**mroh1 Maestro heat-like repeat family member 1, Danio rerio [A0A8M6Z208]**

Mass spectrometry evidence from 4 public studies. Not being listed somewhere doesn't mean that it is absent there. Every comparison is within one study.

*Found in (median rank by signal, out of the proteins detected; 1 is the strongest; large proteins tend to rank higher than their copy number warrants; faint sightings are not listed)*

* embryo  rank 1700 of 3800 (1 study)
* larval trunk  rank 2400 of 6800 (1 study)
* sperm  rank 2600 of 4700 (1 study)
* PAC2 cells  rank 3900 of 6400 (1 study)

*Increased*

* day 14 (stationary phase) vs day 8 (exponential phase) [zebrafish PAC2 embryonic cell line cultured cells]: 1.5× (n=4)
* day 18 (early stationary phase) vs day 7 (mid-exponential phase) [zebrafish PAC2 embryonic cell line cultured cells]: 1.5× (n=3)